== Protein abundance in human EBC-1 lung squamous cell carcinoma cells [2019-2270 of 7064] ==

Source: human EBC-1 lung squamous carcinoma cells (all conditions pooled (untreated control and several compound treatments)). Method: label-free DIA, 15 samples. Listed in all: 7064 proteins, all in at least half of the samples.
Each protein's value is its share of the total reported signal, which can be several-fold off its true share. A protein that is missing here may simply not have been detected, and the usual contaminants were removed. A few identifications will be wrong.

rank	gene	accession	name	abundance (ppm)
2019	AAGAB	Q6PD74	Alpha- and gamma-adaptin-binding protein p34	89
2020	OAS3	Q9Y6K5	2'-5'-oligoadenylate synthase 3	89
2021	CMTM4	Q8IZR5	CKLF-like MARVEL transmembrane domain-containing protein 4	89
2022	NDUFB11	Q9NX14	NADH dehydrogenase [ubiquinone] 1 beta subcomplex subunit 11, mitochondrial	89
2023	REPS1	Q96D71	RalBP1-associated Eps domain-containing protein 1	89
2024	ANKRD22	Q5VYY1	Ankyrin repeat domain-containing protein 22	88
2025	HNRNPLL	Q8WVV9	Heterogeneous nuclear ribonucleoprotein L-like	88
2026	SRPRA	P08240	Signal recognition particle receptor subunit alpha	88
2027	ILK	Q13418	Scaffold protein ILK	88
2028	NAT10	Q9H0A0	RNA cytidine acetyltransferase	88
2029	EEF1E1	O43324	Eukaryotic translation elongation factor 1 epsilon-1	88
2030	SCD	O00767	Stearoyl-CoA desaturase	88
2031	CFAP20	Q9Y6A4	Cilia- and flagella-associated protein 20	88
2032	ANAPC7	Q9UJX3	Anaphase-promoting complex subunit 7	88
2033	UBL4A	P11441	Ubiquitin-like protein 4A	88
2034	PSMB8	P28062	Proteasome subunit beta type-8	88
2035	CCDC9B	Q6ZUT6	Coiled-coil domain-containing protein 9B	88
2036	DNM2	P50570	Dynamin-2	88
2037	ZMAT2	Q96NC0	Zinc finger matrin-type protein 2	88
2038	PTPN6	P29350	Tyrosine-protein phosphatase non-receptor type 6	88
2039	MRPL15	Q9P015	Large ribosomal subunit protein uL15m	87
2040	B4DDQ8	B4DDQ8	cDNA FLJ50439, highly similar to Phosphoglucomutase-1	87
2041	C8orf33	Q9H7E9	UPF0488 protein C8orf33	87
2042	MRTFB	Q9ULH7	Myocardin-related transcription factor B	87
2043	ADSS2	P30520	Adenylosuccinate synthetase isozyme 2	87
2044	HSPA14	Q0VDF9	Heat shock 70 kDa protein 14	87
2045	NGDN	Q8NEJ9	Neuroguidin	87
2046	MCRIP1	C9JLW8	Mapk-regulated corepressor-interacting protein 1	87
2047	ATP6V0D1	P61421	V-type proton ATPase subunit d 1	87
2048	TRIM33	Q9UPN9	E3 ubiquitin-protein ligase TRIM33	87
2049	GCLM	P48507	Glutamate--cysteine ligase regulatory subunit	87
2050	SURF2	Q15527	Surfeit locus protein 2	87
2051	CHD4	Q14839	Chromodomain-helicase-DNA-binding protein 4	87
2052	LSR	Q86X29	Lipolysis-stimulated lipoprotein receptor	87
2053	AP3S1	Q92572	AP-3 complex subunit sigma-1	87
2054	MDN1	Q9NU22	Midasin	87
2055	MGMT	P16455	Methylated-DNA--protein-cysteine methyltransferase	87
2056	PRPF18	Q99633	Pre-mRNA-splicing factor 18	87
2057	PRRC2A	P48634	Protein PRRC2A	87
2058	ERF	P50548	ETS domain-containing transcription factor ERF	87
2059	KDM3B	Q7LBC6	Lysine-specific demethylase 3B	86
2060	NELFA	Q9H3P2	Negative elongation factor A	86
2061	NEDD1	Q8NHV4	Protein NEDD1	86
2062	HMGCS1	Q01581	Hydroxymethylglutaryl-CoA synthase, cytoplasmic	86
2063	PKP2	Q99959	Plakophilin-2	86
2064	ZC3H15	Q8WU90	Zinc finger CCCH domain-containing protein 15	86
2065	ATXN10	Q9UBB4	Ataxin-10	86
2066	MRPL39	Q9NYK5	Large ribosomal subunit protein mL39	86
2067	COPS8	Q99627	COP9 signalosome complex subunit 8	86
2068	HIKESHI	Q53FT3	Protein Hikeshi	86
2069	CDK2	P24941	Cyclin-dependent kinase 2	86
2070	RAD50	Q92878	DNA repair protein RAD50	86
2071	PAIP1	Q9H074	Polyadenylate-binding protein-interacting protein 1	86
2072	MRPL47	Q9HD33	Large ribosomal subunit protein uL29m	86
2073	LAMTOR2	Q9Y2Q5	Ragulator complex protein LAMTOR2	86
2074	STX12	Q86Y82	Syntaxin-12	86
2075	B4E2P4	B4E2P4	cDNA FLJ58474, highly similar to Xaa-Pro aminopeptidase 1	86
2076	CHMP2B	Q9UQN3	Charged multivesicular body protein 2b	86
2077	CD2BP2	O95400	CD2 antigen cytoplasmic tail-binding protein 2	86
2078	SUMF2	Q8NBJ7	Inactive C-alpha-formylglycine-generating enzyme 2	86
2079	PITPNB	P48739	Phosphatidylinositol transfer protein beta isoform	86
2080	SYNJ2BP	P57105	Synaptojanin-2-binding protein	86
2081	MRPL43	Q8N983	Large ribosomal subunit protein mL43	86
2082	CHORDC1	Q9UHD1	Cysteine and histidine-rich domain-containing protein 1	86
2083	BYSL	Q13895	Bystin	86
2084	LAMB1	P07942	Laminin subunit beta-1	85
2085	NRBP1	Q9UHY1	Nuclear receptor-binding protein	85
2086	PDS5A	Q29RF7	Sister chromatid cohesion protein PDS5 homolog A	85
2087	RAB35	Q15286	Ras-related protein Rab-35	85
2088	NACC1	Q96RE7	Nucleus accumbens-associated protein 1	85
2089	NOL6	Q9H6R4	Nucleolar protein 6	85
2090	TMEM179B	Q7Z7N9	Transmembrane protein 179B	85
2091	PEPD	P12955	Xaa-Pro dipeptidase	85
2092	NDUFA6	P56556	NADH dehydrogenase [ubiquinone] 1 alpha subcomplex subunit 6	85
2093	MYG1	Q9HB07	MYG1 exonuclease	85
2094	PALLD	Q8WX93	Palladin	85
2095	MRPL27	Q9P0M9	Large ribosomal subunit protein bL27m	85
2096	N4BP1	O75113	NEDD4-binding protein 1	85
2097	POLDIP3	Q9BY77	Polymerase delta-interacting protein 3	85
2098	CDK5RAP3	Q96JB5	CDK5 regulatory subunit-associated protein 3	85
2099	PLOD2	O00469	Procollagen-lysine,2-oxoglutarate 5-dioxygenase 2	85
2100	SNW1	Q13573	SNW domain-containing protein 1	85
2101	ACADM	P11310	Medium-chain specific acyl-CoA dehydrogenase, mitochondrial	85
2102	SUGT1	Q9Y2Z0	Protein SGT1 homolog	85
2103	NEDD4L	Q96PU5	E3 ubiquitin-protein ligase NEDD4-like	85
2104	ASH2L	Q9UBL3	Set1/Ash2 histone methyltransferase complex subunit ASH2	85
2105	SAMM50	Q9Y512	Sorting and assembly machinery component 50 homolog	85
2106	AP3D1	O14617	AP-3 complex subunit delta-1	85
2107	SOD2	P04179	Superoxide dismutase [Mn], mitochondrial	85
2108	PTGES2	Q9H7Z7	Prostaglandin E synthase 2	85
2109	COPS5	Q92905	COP9 signalosome complex subunit 5	85
2110	CCNT2	O60583	Cyclin-T2	85
2111	PHAX	Q9H814	Phosphorylated adapter RNA export protein	84
2112	TOR1AIP2	Q8NFQ8	Torsin-1A-interacting protein 2	84
2113	UQCC2	Q9BRT2	Ubiquinol-cytochrome c reductase complex assembly factor 2	84
2114	TIMM29	Q9BSF4	Mitochondrial import inner membrane translocase subunit Tim29	84
2115	GFPT1	Q06210	Glutamine--fructose-6-phosphate aminotransferase [isomerizing] 1	84
2116	KPNA1	P52294	Importin subunit alpha-5	84
2117	ATXN7L3B	Q96GX2	Ataxin-7-like protein 3B	84
2118	MRPL53	Q96EL3	Large ribosomal subunit protein mL53	84
2119	MDIG	A0A6M8YHF9	Bifunctional lysine-specific demethylase and histidyl-hydroxylase	84
2120	PFN3	P60673	Profilin-3	84
2121	WIPF2	Q8TF74	WAS/WASL-interacting protein family member 2	84
2122	VAMP8	Q9BV40	Vesicle-associated membrane protein 8	84
2123	DNAJC2	Q99543	DnaJ homolog subfamily C member 2	84
2124	PKMYT1	Q99640	Membrane-associated tyrosine- and threonine-specific cdc2-inhibitory kinase	84
2125	WIZ	O95785	Protein Wiz	84
2126	NUP153	P49790	Nuclear pore complex protein Nup153	83
2127	ZC3HC1	Q86WB0	Zinc finger C3HC-type protein 1	83
2128	UACA	Q9BZF9	Uveal autoantigen with coiled-coil domains and ankyrin repeats	83
2129	NCAPD2	Q15021	Condensin complex subunit 1	83
2130	RAB3GAP1	Q15042	Rab3 GTPase-activating protein catalytic subunit	83
2131	GALT	P07902	Galactose-1-phosphate uridylyltransferase	83
2132	EIF2B1	Q14232	Translation initiation factor eIF2B subunit alpha	83
2133	GOPC	Q9HD26	Golgi-associated PDZ and coiled-coil motif-containing protein	83
2134	RSF1	Q96T23	Remodeling and spacing factor 1	83
2135	GMPPB	Q9Y5P6	Mannose-1-phosphate guanylyltransferase catalytic subunit beta	83
2136	CHMP4C	Q96CF2	Charged multivesicular body protein 4c	83
2137	MSH2	P43246	DNA mismatch repair protein Msh2	83
2138	NLN	Q9BYT8	Neurolysin, mitochondrial	83
2139	CTDP1	Q9Y5B0	RNA polymerase II subunit A C-terminal domain phosphatase	83
2140	UBL5	Q9BZL1	Ubiquitin-like protein 5	83
2141	METTL3	Q86U44	N(6)-adenosine-methyltransferase catalytic subunit METTL3	83
2142	ARPC1A	Q92747	Actin-related protein 2/3 complex subunit 1A	83
2143	EXOSC4	Q9NPD3	Exosome complex component RRP41	83
2144	SLC25A4	P12235	ADP/ATP translocase 1	82
2145	ARHGEF1	Q92888	Rho guanine nucleotide exchange factor 1	82
2146	ACBD3	Q9H3P7	Golgi resident protein GCP60	82
2147	IGF2R	P11717	Cation-independent mannose-6-phosphate receptor	82
2148	ACOT13	Q9NPJ3	Acyl-coenzyme A thioesterase 13	82
2149	MTX2	O75431	Metaxin-2	82
2150	IKBKG	Q9Y6K9	NF-kappa-B essential modulator	82
2151	AHCYL1	O43865	S-adenosylhomocysteine hydrolase-like protein 1	82
2152	MAP2K4	P45985	Dual specificity mitogen-activated protein kinase kinase 4	82
2153	GPX8	Q8TED1	Probable glutathione peroxidase 8	82
2154	NOP16	Q9Y3C1	Nucleolar protein 16	82
2155	THEM6	Q8WUY1	Protein THEM6	82
2156	ANKLE2	Q86XL3	Ankyrin repeat and LEM domain-containing protein 2	82
2157	STT3B	Q8TCJ2	Dolichyl-diphosphooligosaccharide--protein glycosyltransferase subunit STT3B	82
2158	PPP1R2	P41236	Protein phosphatase inhibitor 2	82
2159	ERI3	O43414	ERI1 exoribonuclease 3	82
2160	ARFGAP3	Q9NP61	ADP-ribosylation factor GTPase-activating protein 3	81
2161	GMIP	Q9P107	GEM-interacting protein	81
2162	GPKOW	Q92917	G-patch domain and KOW motifs-containing protein	81
2163	DBT	P11182	Lipoamide acyltransferase component of branched-chain alpha-keto acid dehydrogenase complex, mitochondrial	81
2164	IL18	Q14116	Interleukin-18	81
2165	HAGH	Q16775	Hydroxyacylglutathione hydrolase, mitochondrial	81
2166	UFL1	O94874	E3 UFM1-protein ligase 1	81
2167	MYH10	P35580	Myosin-10	81
2168	RAB3IP	Q96QF0	Rab-3A-interacting protein	81
2169	COQ9	O75208	Ubiquinone biosynthesis protein COQ9, mitochondrial	81
2170	RPRD1A	Q96P16	Regulation of nuclear pre-mRNA domain-containing protein 1A	81
2171	LAGE3	Q14657	EKC/KEOPS complex subunit LAGE3	81
2172	MSI2	Q96DH6	RNA-binding protein Musashi homolog 2	81
2173	CRKL	P46109	Crk-like protein	81
2174	NIFK	Q9BYG3	MKI67 FHA domain-interacting nucleolar phosphoprotein	81
2175	NUP43	Q8NFH3	Nucleoporin Nup43	81
2176	XPNPEP1	Q9NQW7	Xaa-Pro aminopeptidase 1	81
2177	PDF	Q9HBH1	Peptide deformylase, mitochondrial	81
2178	DERL1	Q9BUN8	Derlin-1	81
2179	BNIP3L	O60238	BCL2/adenovirus E1B 19 kDa protein-interacting protein 3-like	81
2180	PC	P11498	Pyruvate carboxylase, mitochondrial	81
2181	SON	P18583	Protein SON	81
2182	TMA16	Q96EY4	Translation machinery-associated protein 16	81
2183	GCC1	Q96CN9	GRIP and coiled-coil domain-containing protein 1	81
2184	CALD1	Q05682	Caldesmon	81
2185	MAP4K4	O95819	Mitogen-activated protein kinase kinase kinase kinase 4	81
2186	C19orf53	Q9UNZ5	Leydig cell tumor 10 kDa protein homolog	80
2187	CSTF1	Q05048	Cleavage stimulation factor subunit 1	80
2188	RRM2	P31350	Ribonucleoside-diphosphate reductase subunit M2	80
2189	MRPS22	P82650	Small ribosomal subunit protein mS22	80
2190	SOX2	P48431	Transcription factor SOX-2	80
2191	BAG5	Q9UL15	BAG family molecular chaperone regulator 5	80
2192	SSH3	Q8TE77	Protein phosphatase Slingshot homolog 3	80
2193	PDXDC1	Q6P996	Pyridoxal-dependent decarboxylase domain-containing protein 1	80
2194	CPSF4	O95639	Cleavage and polyadenylation specificity factor subunit 4	80
2195	TRIOBP	Q9H2D6	TRIO and F-actin-binding protein	80
2196	MSH6	P52701	DNA mismatch repair protein Msh6	80
2197	ATP2B1	P20020	Plasma membrane calcium-transporting ATPase 1	80
2198	AKAP8	O43823	A-kinase anchor protein 8	80
2199	EXOSC3	Q9NQT5	Exosome complex component RRP40	79
2200	LIG3	P49916	DNA ligase 3	79
2201	TNPO2	O14787	Transportin-2	79
2202	BCL2L1	Q07817	Bcl-2-like protein 1	79
2203	TMEM9	Q9P0T7	Proton-transporting V-type ATPase complex assembly regulator TMEM9	79
2204	POLR2A	P24928	DNA-directed RNA polymerase II subunit RPB1	79
2205	AQR	O60306	RNA helicase aquarius	79
2206	PRPF38B	Q5VTL8	Pre-mRNA-splicing factor 38B	79
2207	HNRNPH2	P55795	Heterogeneous nuclear ribonucleoprotein H2	79
2208	PEA15	Q15121	Astrocytic phosphoprotein PEA-15	79
2209	NDUFA2	O43678	NADH dehydrogenase [ubiquinone] 1 alpha subcomplex subunit 2	79
2210	PRKAG1	P54619	5'-AMP-activated protein kinase subunit gamma-1	79
2211	POLR2E	P19388	DNA-directed RNA polymerases I, II, and III subunit RPABC1	79
2212	AGFG1	P52594	Arf-GAP domain and FG repeat-containing protein 1	79
2213	TXNDC9	O14530	Thioredoxin domain-containing protein 9	79
2214	NAA16	Q6N069	N-alpha-acetyltransferase 16, NatA auxiliary subunit	79
2215	DNPEP	Q9ULA0	Aspartyl aminopeptidase	79
2216	IRGQ	Q8WZA9	Immunity-related GTPase family Q protein	79
2217	DDX27	Q96GQ7	Probable ATP-dependent RNA helicase DDX27	79
2218	GRB2	P62993	Growth factor receptor-bound protein 2	79
2219	IAH1	Q2TAA2	Isoamyl acetate-hydrolyzing esterase 1 homolog	79
2220	BPHL	Q86WA6	Serine hydrolase BPHL	79
2221	PPP2R2A	P63151	Serine/threonine-protein phosphatase 2A 55 kDa regulatory subunit B alpha isoform	79
2222	HTATSF1	O43719	17S U2 SnRNP complex component HTATSF1	78
2223	MRPL38	Q96DV4	Large ribosomal subunit protein mL38	78
2224	RALB	P11234	Ras-related protein Ral-B	78
2225	STAT3	P40763	Signal transducer and activator of transcription 3	78
2226	DCK	P27707	Deoxycytidine kinase	78
2227	F11R	Q9Y624	Junctional adhesion molecule A	78
2228	MAPK14	Q16539	Mitogen-activated protein kinase 14	78
2229	MCFD2	Q8NI22	Multiple coagulation factor deficiency protein 2	78
2230	THOC2	Q8NI27	THO complex subunit 2	78
2231	MRPL44	Q9H9J2	Large ribosomal subunit protein mL44	78
2232	SRP68	Q9UHB9	Signal recognition particle subunit SRP68	78
2233	L1RE1	Q9UN81	LINE-1 retrotransposable element ORF1 protein	78
2234	NOSIP	Q9Y314	Nitric oxide synthase-interacting protein	78
2235	GEMIN2	O14893	Gem-associated protein 2	78
2236	HEXIM1	O94992	Protein HEXIM1	78
2237	NCBP3	Q53F19	Nuclear cap-binding protein subunit 3	78
2238	TOLLIP	Q9H0E2	Toll-interacting protein	78
2239	NUCB2	P80303	Nucleobindin-2	78
2240	GALK1	P51570	Galactokinase	78
2241	RANBP3	Q9H6Z4	Ran-binding protein 3	78
2242	PTMS	P20962	Parathymosin	78
2243	TIMM44	O43615	Mitochondrial import inner membrane translocase subunit TIM44	78
2244	GNB1	P62873	Guanine nucleotide-binding protein G(I)/G(S)/G(T) subunit beta-1	78
2245	UBE2O	Q9C0C9	(E3-independent) E2 ubiquitin-conjugating enzyme	78
2246	PES1	O00541	Pescadillo homolog	78
2247	LMO7	Q8WWI1	LIM domain only protein 7	77
2248	HDDC3	Q8N4P3	Guanosine-3',5'-bis(diphosphate) 3'-pyrophosphohydrolase MESH1	77
2249	MAX	P61244	Protein max	77
2250	PNKP	Q96T60	Bifunctional polynucleotide phosphatase/kinase	77
2251	VTI1A	Q96AJ9	Vesicle transport through interaction with t-SNAREs homolog 1A	77
2252	DCAF13	Q9NV06	DDB1- and CUL4-associated factor 13	77
2253	SMARCC1	Q92922	SWI/SNF complex subunit SMARCC1	77
2254	PVR	P15151	Poliovirus receptor	77
2255	FDPS	P14324	Farnesyl pyrophosphate synthase	77
2256	COPS7A	Q9UBW8	COP9 signalosome complex subunit 7a	77
2257	ERC1	Q8IUD2	ELKS/Rab6-interacting/CAST family member 1	77
2258	NDUFB3	O43676	NADH dehydrogenase [ubiquinone] 1 beta subcomplex subunit 3	77
2259	NTMT1	Q9BV86	N-terminal Xaa-Pro-Lys N-methyltransferase 1	77
2260	BRIX1	Q8TDN6	Ribosome biogenesis protein BRX1 homolog	77
2261	FUNDC2	Q9BWH2	FUN14 domain-containing protein 2	77
2262	TBC1D23	Q9NUY8	TBC1 domain family member 23	77
2263	POLA1	P09884	DNA polymerase alpha catalytic subunit	77
2264	ARL1	P40616	ADP-ribosylation factor-like protein 1	77
2265	EPS8L2	Q9H6S3	Epidermal growth factor receptor kinase substrate 8-like protein 2	77
2266	PYCARD	Q9ULZ3	Apoptosis-associated speck-like protein containing a CARD	77
2267	TSPAN6	O43657	Tetraspanin-6	77
2268	AP3B1	O00203	AP-3 complex subunit beta-1	77
2269	AP1G1	O43747	AP-1 complex subunit gamma-1	77
2270	ETV6	P41212	Transcription factor ETV6	77